Title: C4B63_42g245, Protein YIPF, Trypanosoma cruzi [A0A2V2V7S9]

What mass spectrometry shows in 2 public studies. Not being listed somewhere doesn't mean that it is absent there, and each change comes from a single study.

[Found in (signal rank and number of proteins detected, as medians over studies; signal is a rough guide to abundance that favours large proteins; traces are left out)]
trypomastigotes; #740 of 2300 (1 study)
cultured cells (Trypanosoma cruzi with Rattus norvegicus); #1400 of 3100 (1 study)
cultured cells; #2100 of 3200 (1 study)

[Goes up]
amastigotes vs epimastigotes — Trypanosoma cruzi Sylvio X10 amastigotes purified from infected H9-C2 cardiomyocyte cultures vs Trypanosoma cruzi Sylvio X10 epimastigotes from axenic culture — 2.1x (n=4)